Cep89 Centrosomal protein of 89 kDa in Mus musculus

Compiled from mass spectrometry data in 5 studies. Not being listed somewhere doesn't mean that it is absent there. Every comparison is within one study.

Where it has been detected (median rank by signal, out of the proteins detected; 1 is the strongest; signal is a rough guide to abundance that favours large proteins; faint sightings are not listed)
  IMG microglial cells; #1400 of 8300 (1 study)
  astrocytes; #2700 of 6200 (1 study)

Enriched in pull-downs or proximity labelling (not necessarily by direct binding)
  anti-DDX41 pull-down from wild-type vs IgG control pull-down [anti-DDX41 or IgG immunoprecipitates from mouse retina]: quantified only in WT DDX41 IP (n=4)

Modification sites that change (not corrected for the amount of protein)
  S77 phosphorylation (Q9CZX2): quizartinib (24 h) vs untreated [mouse Ba/F3 cells expressing FLT3-ITD with the insertion in the juxtamembrane domain]: 2.5× lower (n=4)
  Y154 phosphotyrosine (Q9CZX2): Fgfr2 lacking exon 18 vs full-length Fgfr2 [mouse NMuMG mammary epithelial cells stably expressing the indicated construct]: 1.6× lower (n=3)